## 50S ribosomal protein l15 (RHTO_00410), Rhodotorula toruloides

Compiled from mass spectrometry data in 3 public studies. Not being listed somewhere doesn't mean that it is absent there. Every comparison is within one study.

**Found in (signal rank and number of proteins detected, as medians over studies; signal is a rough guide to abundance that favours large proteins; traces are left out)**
- cultured cells; #1100 of 2800 (3 studies, 940 to 1300)

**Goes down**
- Rhodotorula toruloides CBS 14 cells grown in batch bioreactor cultures under nitrogen limitation | xylose vs glucose as sole carbon source | 1.7x (n=3)
- Rhodotorula toruloides cells grown on xylose in batch bioreactors | 120 h stationary phase vs 48 h exponential phase | 2.3x (n=3)
- Rhodotorula toruloides cells grown on xylose in batch bioreactors | 168 h late stationary phase vs 48 h exponential phase | 1.9x (n=3)